**Proteins in conditioned medium from mouse splenic macrophages polarized with IFN-γ and LPS**

Monocytes from mouse spleen were differentiated into macrophages with M-CSF and then driven toward a pro-inflammatory state with interferon-γ and bacterial lipopolysaccharide (LPS) for 24 hours. The cells were then washed and kept for 12 hours in serum-free basal medium, which was collected as the secretome. This pro-inflammatory secretome served as a comparison for a pro-regenerative macrophage secretome tested as a treatment for spinal cord injury.

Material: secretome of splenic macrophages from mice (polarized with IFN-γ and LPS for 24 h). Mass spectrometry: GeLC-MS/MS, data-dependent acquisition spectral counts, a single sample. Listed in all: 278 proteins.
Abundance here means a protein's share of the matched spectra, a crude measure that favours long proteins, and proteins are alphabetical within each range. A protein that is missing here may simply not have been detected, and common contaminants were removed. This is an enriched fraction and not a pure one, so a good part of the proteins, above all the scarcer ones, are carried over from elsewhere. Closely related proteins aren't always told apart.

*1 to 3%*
Gene name,Accession,Protein,Annotated in
Actg1,P63260,"Actin, cytoplasmic 2",cytoplasm and cytoskeleton
Akr1a1,Q9JII6,Aldo-keto reductase family 1 member A1,cytoplasm and cytosol
Aldoa,P05064,Fructose-bisphosphate aldolase A,cytoplasm and myofibril
C3,P01027,Complement C3,secreted and cell surface
Calr,P14211,Calreticulin,endoplasmic reticulum and cytoplasm
Ckb,Q04447,Creatine kinase B-type,cytoplasm and cytosol
Cndp2,Q9D1A2,Cytosolic non-specific dipeptidase,cytoplasm
Eno1,P17182,Alpha-enolase,cytoplasm and cell membrane
Gpi,P06745,Glucose-6-phosphate isomerase,cytoplasm and secreted
Gusb,P12265,Beta-glucuronidase,lysosome and endoplasmic reticulum
Hspa5,P20029,Endoplasmic reticulum chaperone BiP,endoplasmic reticulum and melanosome
Hspa8,P63017,Heat shock cognate 71 kDa protein,cytoplasm and melanosome
Lcp1,Q61233,Plastin-2,cytoplasm and cytoskeleton
Ldha,P06151,L-lactate dehydrogenase A chain,cytoplasm
Lgals3,P16110,Galectin-3,cytoplasm and nucleus
Msn,P26041,Moesin,cell membrane and cytoplasm
Pdia3,P27773,Protein disulfide-isomerase A3,endoplasmic reticulum and melanosome
Pkm,P52480,Pyruvate kinase PKM,cytoplasm and nucleus
Pnp,P23492,Purine nucleoside phosphorylase,cytoplasm
Prdx1,P35700,Peroxiredoxin-1,cytoplasm
Vim,P20152,Vimentin,cytoplasm and cytoskeleton

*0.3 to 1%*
Gene name,Accession,Name,Annotated in
Actn4,P57780,Alpha-actinin-4,nucleus and cytoplasm
Actr2,P61161,Actin-related protein 2,cytoplasm and cytoskeleton
Actr3,Q99JY9,Actin-related protein 3,cytoplasm and cytoskeleton
Anpep,P97449,Aminopeptidase N,cell membrane
Anxa2,P07356,Annexin A2,secreted and extracellular space
Anxa3,O35639,Annexin A3,
Anxa5,P48036,Annexin A5,
Arhgdia,Q99PT1,Rho GDP-dissociation inhibitor 1,cytoplasm
Arpc1b,Q9WV32,Actin-related protein 2/3 complex subunit 1B,cytoplasm and cytoskeleton
Arpc2,Q9CVB6,Actin-related protein 2/3 complex subunit 2,cytoplasm and cytoskeleton
Atp5f1b,P56480,"ATP synthase F(1) complex catalytic subunit beta, mitochondrial",mitochondrion
Cap1,P40124,Adenylyl cyclase-associated protein 1,cell membrane
Capg,P24452,Macrophage-capping protein,nucleus and cytoplasm
Cd14,P10810,Monocyte differentiation antigen CD14,cell membrane and secreted
Cfb,P04186,Complement factor B,secreted and cell surface
Cfl1,P18760,Cofilin-1,nucleus and cytoplasm
Cltc,Q68FD5,Clathrin heavy chain 1,cytoplasmic vesicle membrane and membrane
Cst3,P21460,Cystatin-C,secreted
Ctsb,P10605,Cathepsin B,lysosome and melanosome
Ctsd,P18242,Cathepsin D,lysosome and melanosome
Ctss,O70370,Cathepsin S,lysosome and secreted
Ctsz,Q9WUU7,Cathepsin Z,lysosome
Eef1a1,P10126,Elongation factor 1-alpha 1,cytoplasm and nucleus
Efhd2,Q9D8Y0,EF-hand domain-containing protein D2,membrane raft
Esd,Q9R0P3,S-formylglutathione hydrolase,cytoplasm and cytoplasmic vesicle
Flna,Q8BTM8,Filamin-A,cytoplasm and cell cortex
Ftl1,P29391,Ferritin light chain 1,cytoplasm and cytoplasmic vesicle
Gapdh,P16858,Glyceraldehyde-3-phosphate dehydrogenase,cytoplasm and cytosol
Gdi2,Q61598,Rab GDP dissociation inhibitor beta,cytoplasm and membrane
Glud1,P26443,"Glutamate dehydrogenase 1, mitochondrial",mitochondrion and endoplasmic reticulum
Gm49368,Q3U1U4,"Predicted gene, 49368",
Got2,P05202,"Aspartate aminotransferase, mitochondrial",mitochondrion and cell membrane
Gpnmb,Q99P91,Transmembrane glycoprotein NMB,cell membrane and melanosome membrane
Gsn,P13020,Gelsolin,cytoplasm and cytoskeleton
Gstm1,P10649,Glutathione S-transferase Mu 1,cytoplasm
H2-D1,P01899,"H-2 class I histocompatibility antigen, D-B alpha chain",membrane
Hexa,P29416,Beta-hexosaminidase subunit alpha,lysosome
Hexb,P20060,Beta-hexosaminidase subunit beta,lysosome and cytoplasmic vesicle
Hnrnpa2b1,O88569,Heterogeneous nuclear ribonucleoproteins A2/B1,nucleus and nucleoplasm
Hsp90aa1,P07901,Heat shock protein HSP 90-alpha,nucleus and cytoplasm
Iqgap1,Q9JKF1,Ras GTPase-activating-like protein IQGAP1,cell membrane and nucleus
Lgals1,P16045,Galectin-1,secreted and extracellular space
Lgals3bp,Q07797,Galectin-3-binding protein,secreted and extracellular space
Lyz2,P08905,Lysozyme C-2,secreted
Man2b1,O09159,Lysosomal alpha-mannosidase,lysosome
Mdh1,P14152,"Malate dehydrogenase, cytoplasmic",cytoplasm and cytosol
Mdh2,P08249,"Malate dehydrogenase, mitochondrial",mitochondrion
Mmp12,P34960,Macrophage metalloelastase,secreted and extracellular space
Mrc1,Q61830,Macrophage mannose receptor 1,endosome membrane and cell membrane
Myh9,Q8VDD5,Myosin-9,cytoplasm and cytoskeleton
Oxct1,Q9D0K2,"Succinyl-CoA:3-ketoacid coenzyme A transferase 1, mitochondrial",mitochondrion
P4hb,P09103,Protein disulfide-isomerase,endoplasmic reticulum and melanosome
Pepd,Q11136,Xaa-Pro dipeptidase,
Pfn1,P62962,Profilin-1,cytoplasm and cytoskeleton
Pgam1,Q9DBJ1,Phosphoglycerate mutase 1,
Pgd,Q9DCD0,"6-phosphogluconate dehydrogenase, decarboxylating",cytoplasm
Pgk1,P09411,Phosphoglycerate kinase 1,cytoplasm and cytosol
Ppia,P17742,Peptidyl-prolyl cis-trans isomerase A,cytoplasm and secreted
Ppib,P24369,Peptidyl-prolyl cis-trans isomerase B,endoplasmic reticulum and melanosome
Prdx5,P99029,"Peroxiredoxin-5, mitochondrial",mitochondrion and cytoplasm
Psap,Q61207,Prosaposin,secreted and lysosome
Psma7,Q9Z2U0,Proteasome subunit alpha type-7,cytoplasm and nucleus
Psmb8,P28063,Proteasome subunit beta type-8,cytoplasm and nucleus
Taldo1,Q93092,Transaldolase,nucleus and cytoplasm
Thbs1,P35441,Thrombospondin-1,secreted and cell surface
Tkt,P40142,Transketolase,
Tpi1,P17751,Triosephosphate isomerase,cytoplasm
Tpm3-rs7,D3Z2H9,"Tropomyosin 3, related sequence 7",
Tuba1b,P05213,Tubulin alpha-1B chain,cytoplasm and cytoskeleton
Tubb5,P99024,Tubulin beta-5 chain,cytoplasm and cytoskeleton
Txnrd1,Q9JMH6,"Thioredoxin reductase 1, cytoplasmic",cytoplasm
Vcp,Q01853,Transitional endoplasmic reticulum ATPase,cytoplasm and cytosol
Wdr1,O88342,WD repeat-containing protein 1,cytoplasm and cytoskeleton
Ywhae,P62259,14-3-3 protein epsilon,nucleus and cytoplasm
Ywhag,P61982,14-3-3 protein gamma,cytoplasm and cytosol
Ywhaz,P63101,14-3-3 protein zeta/delta,cytoplasm and melanosome

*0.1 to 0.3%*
Symbol,Accession,Protein name,Annotated in
Acadl,P51174,"Long-chain specific acyl-CoA dehydrogenase, mitochondrial",mitochondrion
Actn1,Q7TPR4,Alpha-actinin-1,cytoplasm and cytoskeleton
Ahnak,E9Q616,AHNAK nucleoprotein,
Aldh2,P47738,"Aldehyde dehydrogenase, mitochondrial",mitochondrion
Anxa1,P10107,Annexin A1,nucleus and cytoplasm
Anxa4,P97429,Annexin A4,zymogen granule membrane
Apoe,P08226,Apolipoprotein E,secreted and extracellular space
Arf1,P84078,ADP-ribosylation factor 1,Golgi and synapse
Arhgdib,Q61599,Rho GDP-dissociation inhibitor 2,cytoplasm and cytosol
Arpc3,Q9JM76,Actin-related protein 2/3 complex subunit 3,cytoplasm and cytoskeleton
Arpc4,P59999,Actin-related protein 2/3 complex subunit 4,cytoplasm and cytoskeleton
Arpc5,Q9CPW4,Actin-related protein 2/3 complex subunit 5,cytoplasm and cytoskeleton
Atp5f1a,Q03265,"ATP synthase F(1) complex subunit alpha, mitochondrial",mitochondrion and cell membrane
Atp6v1a,P50516,V-type proton ATPase catalytic subunit A,cytoplasm and cytosol
Atp6v1b2,P62814,"V-type proton ATPase subunit B, brain isoform",apical cell membrane and melanosome
B2m,P01887,Beta-2-microglobulin,secreted
Blmh,Q8R016,Bleomycin hydrolase,cytoplasm and cytoplasmic granule
Blvra,Q9CY64,Biliverdin reductase A,cytoplasm and cytosol
Blvrb,Q923D2,Flavin reductase (NADPH),cytoplasm
Capzb,P47757,F-actin-capping protein subunit beta,cytoplasm and cytoskeleton
Cat,P24270,Catalase,peroxisome
Clic1,Q9Z1Q5,Chloride intracellular channel protein 1,nucleus and cytoplasm
Clic4,Q9QYB1,Chloride intracellular channel protein 4,cytoplasm and cytoskeleton
Coro1a,O89053,Coronin-1A,cytoplasm and cytoskeleton
Cotl1,Q9CQI6,Coactosin-like protein,cytoplasm and cytoskeleton
Cpq,Q9WVJ3,Carboxypeptidase Q,endoplasmic reticulum and Golgi
Cs,Q9CZU6,"Citrate synthase, mitochondrial",mitochondrion
Csf1r,P09581,Macrophage colony-stimulating factor 1 receptor,cell membrane
Cstb,Q62426,Cystatin-B,cytoplasm
Ctsa,P16675,Lysosomal protective protein,lysosome
Ctsc,P97821,Dipeptidyl peptidase 1,lysosome
Ctsl,P06797,Procathepsin L,lysosome and apical cell membrane
Cycs,P62897,"Cytochrome c, somatic",mitochondrion
Dpp3,Q99KK7,Dipeptidyl peptidase 3,cytoplasm and cytosol
Dpysl2,O08553,Dihydropyrimidinase-related protein 2,cytoplasm and cytosol
Eef2,P58252,Elongation factor 2,cytoplasm and nucleus
Eif4a1,P60843,Eukaryotic initiation factor 4A-I,cytoplasm and perinuclear region
Erp29,P57759,Endoplasmic reticulum resident protein 29,endoplasmic reticulum and melanosome
Fabp4,P04117,"Fatty acid-binding protein, adipocyte",cytoplasm and nucleus
Fth1,P09528,Ferritin heavy chain,cytoplasm and cytoplasmic vesicle
Galns,Q571E4,N-acetylgalactosamine-6-sulfatase,lysosome
Gbp2,Q9Z0E6,Guanylate-binding protein 2,cytoplasmic vesicle membrane and Golgi
Glb1,P23780,Beta-galactosidase,lysosome
Gnai2,P08752,Guanine nucleotide-binding protein G(i) subunit alpha-2,cytoplasm and cytoskeleton
Gns,Q8BFR4,N-acetylglucosamine-6-sulfatase,lysosome
Got1,P05201,"Aspartate aminotransferase, cytoplasmic",cytoplasm
Grb2,Q60631,Growth factor receptor-bound protein 2,nucleus and cytoplasm
Gsr,P47791,"Glutathione reductase, mitochondrial",mitochondrion and cytoplasm
H2-K1,P01901,"H-2 class I histocompatibility antigen, K-B alpha chain",membrane
H2bc4,Q6ZWY9,Histone H2B type 1-C/E/G,nucleus and chromosome
H4c1,P62806,Histone H4,nucleus and chromosome
Hcls1,P49710,Hematopoietic lineage cell-specific protein,mitochondrion
Hk3,Q3TRM8,Hexokinase-3,
Hmox1,P14901,Heme oxygenase 1,endoplasmic reticulum
Hnrnpa1,P49312,Heterogeneous nuclear ribonucleoprotein A1,nucleus and cytoplasm
Hsp90b1,P08113,Endoplasmin,endoplasmic reticulum and sarcoplasmic reticulum lumen
Hspa4,Q61316,Heat shock 70 kDa protein 4,cytoplasm
Il12b,P43432,Interleukin-12 subunit beta,secreted
Il1rn,P25085,Interleukin-1 receptor antagonist protein,secreted and cytoplasm
Itgb2,P11835,Integrin beta-2,cell membrane and membrane raft
Lasp1,Q61792,LIM and SH3 domain protein 1,cytoplasm and cell cortex
Lcn2,P11672,Neutrophil gelatinase-associated lipocalin,secreted and cytoplasmic granule lumen
Lmna,P48678,Prelamin-A/C,nucleus and nucleoplasm
Lsp1,P19973,Lymphocyte-specific protein 1,cell membrane
Lta4h,P24527,Leukotriene A-4 hydrolase,cytoplasm
Manba,Q8K2I4,Beta-mannosidase,lysosome
Map4,P27546,Microtubule-associated protein 4,cytoplasm and cytoskeleton
Mydgf,Q9CPT4,Myeloid-derived growth factor,secreted and endoplasmic reticulum
Naglu,O88325,Alpha-N-acetylglucosaminidase,
Nampt,Q99KQ4,Nicotinamide phosphoribosyltransferase,nucleus and cytoplasm
Nhlrc3,Q8CCH2,NHL repeat-containing protein 3,
Nme2,Q01768,Nucleoside diphosphate kinase B,cytoplasm and cell projection
Nos2,P29477,"Nitric oxide synthase, inducible",cytoplasm and cytosol
Npepps,Q11011,Puromycin-sensitive aminopeptidase,cytoplasm and cytosol
Nqo2,Q9JI75,Ribosyldihydronicotinamide dehydrogenase [quinone],cytoplasm
Pebp1,P70296,Phosphatidylethanolamine-binding protein 1,cytoplasm
Pgls,Q9CQ60,6-phosphogluconolactonase,cytoplasm
Pla2g7,Q60963,Platelet-activating factor acetylhydrolase,secreted and extracellular space
Plbd2,Q3TCN2,Putative phospholipase B-like 2,lysosome
Plec,Q9QXS1,Plectin,cytoplasm and cytoskeleton
Procr,Q64695,Endothelial protein C receptor,membrane
Psma1,Q9R1P4,Proteasome subunit alpha type-1,cytoplasm and nucleus
Psma2,P49722,Proteasome subunit alpha type-2,cytoplasm and nucleus
Psma3,O70435,Proteasome subunit alpha type-3,cytoplasm and nucleus
Psma4,Q9R1P0,Proteasome subunit alpha type-4,cytoplasm and nucleus
Psma5,Q9Z2U1,Proteasome subunit alpha type-5,cytoplasm and nucleus
Psma6,Q9QUM9,Proteasome subunit alpha type-6,cytoplasm and nucleus
Psmb1,O09061,Proteasome subunit beta type-1,cytoplasm and nucleus
Psmb2,Q9R1P3,Proteasome subunit beta type-2,cytoplasm and nucleus
Psmb3,Q9R1P1,Proteasome subunit beta type-3,cytoplasm and nucleus
Psmb4,P99026,Proteasome subunit beta type-4,cytoplasm and nucleus
Psmb5,O55234,Proteasome subunit beta type-5,cytoplasm and nucleus
Psme1,P97371,Proteasome activator complex subunit 1,
Ptgr1,Q91YR9,Prostaglandin reductase 1,cytoplasm
Pycard,Q9EPB4,Apoptosis-associated speck-like protein containing a CARD,cytoplasm and inflammasome
Rnh1,Q91VI7,Ribonuclease inhibitor,cytoplasm and nucleus
Rnpep,Q8VCT3,Aminopeptidase B,secreted
Rpl10a,P53026,Large ribosomal subunit protein uL1,cytoplasm
Rps27a,P62983,Ubiquitin-ribosomal protein eS31 fusion protein,cytoplasm and nucleus
S100a4,P07091,Protein S100-A4,secreted and nucleus
Serpinb6,Q60854,Serpin B6,cytoplasm
Sh3bgrl,Q9JJU8,Adapter Sh3bgrl,cytoplasm and cytosol
Sod2,P09671,"Superoxide dismutase [Mn], mitochondrial",mitochondrion
Tagln2,Q9WVA4,Transgelin-2,
Tgm2,P21981,Protein-glutamine gamma-glutamyltransferase 2,cytoplasm and cytosol
Tln1,P26039,Talin-1,cell projection and ruffle membrane
Tpm3,P21107,Tropomyosin alpha-3 chain,cytoplasm and cytoskeleton
Tpm4,Q6IRU2,Tropomyosin alpha-4 chain,cytoplasm and cytoskeleton
Uap1l1,Q3TW96,UDP-N-acetylhexosamine pyrophosphorylase-like protein 1,
Vat1,Q62465,Synaptic vesicle membrane protein VAT-1 homolog,cytoplasm and mitochondrion
Vwa5a,Q99KC8,von Willebrand factor A domain-containing protein 5A,
Xdh,Q00519,Xanthine dehydrogenase/oxidase,cytoplasm and peroxisome
Ybx1,P62960,Y-box-binding protein 1,cytoplasm and nucleus
Ywhab,Q9CQV8,14-3-3 protein beta/alpha,cytoplasm and melanosome
Ywhah,P68510,14-3-3 protein eta,cytoplasm

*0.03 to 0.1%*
Gene,Protein id,Description,Annotated in
Acot7,Q91V12,Cytosolic acyl coenzyme A thioester hydrolase,cytoplasm and cytosol
Ahnak2,A0A7N9VR94,AHNAK nucleoprotein 2,
Akr1b1,P45376,Aldo-keto reductase family 1 member B1,cytoplasm
Apeh,Q8R146,Acylamino-acid-releasing enzyme,cytoplasm
App,P12023,Amyloid-beta precursor protein,cell membrane and membrane
Bax,Q07813,Apoptosis regulator BAX,mitochondrion and cytoplasm
Bphl,Q8R164,Serine hydrolase BPHL,mitochondrion
C1qc,Q02105,Complement C1q subcomponent subunit C,secreted and cell surface
Capza1,P47753,F-actin-capping protein subunit alpha-1,cytoplasm and cytoskeleton
Capza2,P47754,F-actin-capping protein subunit alpha-2,
Col1a1,P11087,Collagen alpha-1(I) chain,secreted and extracellular space
Coro1c,Q9WUM4,Coronin-1C,cell membrane and cell projection
Cst7,O89098,Cystatin-F,secreted
Ctsh,P49935,Pro-cathepsin H,lysosome
Cyrib,Q921M7,CYFIP-related Rac1 interactor B,membrane and mitochondrion
Dld,O08749,"Dihydrolipoyl dehydrogenase, mitochondrial",mitochondrion and nucleus
Dpp7,Q9ET22,Dipeptidyl peptidase 2,lysosome and cytoplasmic vesicle
Dstn,Q9R0P5,Destrin,
Eea1,Q8BL66,Early endosome antigen 1,cytoplasm and early endosome membrane
Fermt3,Q8K1B8,Fermitin family homolog 3,cell projection and podosome
Fkbp1a,P26883,Peptidyl-prolyl cis-trans isomerase FKBP1A,cytoplasm and cytosol
G6pdx,Q00612,Glucose-6-phosphate 1-dehydrogenase X,cytoplasm and cytosol
Ganab,Q8BHN3,Neutral alpha-glucosidase AB,endoplasmic reticulum and Golgi
Gla,P51569,Alpha-galactosidase A,lysosome
Glod4,Q9CPV4,Glyoxalase domain-containing protein 4,mitochondrion
Glrx,Q9QUH0,Glutaredoxin-1,cytoplasm
Grn,P28798,Progranulin,secreted and lysosome
H2ac4,C0HKE1,Histone H2A type 1-B,nucleus and chromosome
Hnrnpa3,Q8BG05,Heterogeneous nuclear ribonucleoprotein A3,nucleus
Hprt1,P00493,Hypoxanthine-guanine phosphoribosyltransferase,cytoplasm
Hsp90ab1,P11499,Heat shock protein HSP 90-beta,cytoplasm and melanosome
Icam1,P13597,Intercellular adhesion molecule 1,membrane
Ifit3,Q64345,Interferon-induced protein with tetratricopeptide repeats 3,cytoplasm and mitochondrion
Kctd12,Q6WVG3,BTB/POZ domain-containing protein KCTD12,presynaptic cell membrane and postsynaptic cell membrane
Lamp2,P17047,Lysosome-associated membrane glycoprotein 2,lysosome and endosome membrane
Lap3,Q9CPY7,Cytosol aminopeptidase,cytoplasm
Lrp1,Q91ZX7,Prolow-density lipoprotein receptor-related protein 1,cell membrane and membrane
Lum,P51885,Lumican,secreted and extracellular space
Msra,Q9D6Y7,Mitochondrial peptide methionine sulfoxide reductase,mitochondrion and cytoplasm
Myl6,Q60605,Myosin light polypeptide 6,
Naca,Q60817,Nascent polypeptide-associated complex subunit alpha,cytoplasm and nucleus
Naxe,Q8K4Z3,NAD(P)H-hydrate epimerase,mitochondrion and secreted
Niban2,Q8R1F1,Protein Niban 2,cytoplasm and cytosol
Nit2,Q9JHW2,Omega-amidase NIT2,cytoplasm
Npc2,Q9Z0J0,NPC intracellular cholesterol transporter 2,secreted and endoplasmic reticulum
Nucb1,Q02819,Nucleobindin-1,Golgi and cytoplasm
Ostf1,Q62422,Osteoclast-stimulating factor 1,cytoplasm
Pabpc1,P29341,Polyadenylate-binding protein 1,cytoplasm and stress granule
Park7,Q99LX0,Parkinson disease protein 7 homolog,cell membrane and cytoplasm
Pdxk,Q8K183,Pyridoxal kinase,cytoplasm and cytosol
Pld4,Q8BG07,5'-3' exonuclease PLD4,endoplasmic reticulum and Golgi
Plod1,Q9R0E2,"Procollagen-lysine,2-oxoglutarate 5-dioxygenase 1",rough endoplasmic reticulum membrane
Prdx3,P20108,"Thioredoxin-dependent peroxide reductase, mitochondrial",mitochondrion and cytoplasm
Prdx6,O08709,Peroxiredoxin-6,cytoplasm and lysosome
Prkcsh,O08795,Glucosidase 2 subunit beta,endoplasmic reticulum
Psme2,P97372,Proteasome activator complex subunit 2,
Qdpr,Q8BVI4,Dihydropteridine reductase,
Rpl22,P67984,Large ribosomal subunit protein eL22,cytoplasm
Rps28,P62858,Small ribosomal subunit protein eS28,cytoplasm and cytosol
Sirpa,P97797,Tyrosine-protein phosphatase non-receptor type substrate 1,membrane
Sod1,P08228,Superoxide dismutase [Cu-Zn],cytoplasm and nucleus
Txn,P10639,Thioredoxin,nucleus and cytoplasm
Uba1,Q02053,Ubiquitin-like modifier-activating enzyme 1,cytoplasm and mitochondrion
Ube2n,P61089,Ubiquitin-conjugating enzyme E2 N,nucleus and cytoplasm
Yme1l1,O88967,ATP-dependent zinc metalloprotease YME1L1,mitochondrion
Ywhaq,P68254,14-3-3 protein theta,cytoplasm

Complement C3 is among the most abundant proteins, and complement factor B, CD14, MHC class I (H-2D) and the interferon-induced protein Ifit3 are also detected, in keeping with stimulation by LPS and interferon-γ. Much of the list is made up of cytoplasmic proteins such as actin, glycolytic enzymes and chaperones, plus some mitochondrial enzymes. Conditioned medium usually contains such proteins from leakage or death of cells, so it is not purely classically secreted protein.